== MED15 (Mediator of RNA polymerase II transcription subunit 15), Chlorocebus sabaeus ==

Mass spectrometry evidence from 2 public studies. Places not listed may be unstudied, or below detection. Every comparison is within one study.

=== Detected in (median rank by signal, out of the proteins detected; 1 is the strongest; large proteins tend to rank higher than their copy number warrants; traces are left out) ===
  Vero E6 cells  #4000 of 6100 (1 study)
  Vero E6 cells (Chlorocebus sabaeus with Severe acute respiratory syndrome coronavirus 2)  #4200 of 6100 (1 study)
  COS-7 cells  #4900 of 7900 (1 study)